Title: PF3D7_1108000 – IWS1-like protein, putative in Plasmodium falciparum [Q8IIS2]

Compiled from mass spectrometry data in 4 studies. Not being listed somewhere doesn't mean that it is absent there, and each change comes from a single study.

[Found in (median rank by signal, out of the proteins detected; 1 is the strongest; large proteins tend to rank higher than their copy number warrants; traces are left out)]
• gametocytes [no. 1200 of 4300 (1 study)]
• cultured cells [no. 1600 of 3800 (2 studies, 1300 to 1900)]
• asexual blood stage (Plasmodium falciparum with Homo sapiens) [no. 2300 of 5900 (1 study)]
• cultured cells (Plasmodium falciparum with Homo sapiens) [no. 1600 of 2500 (1 study)]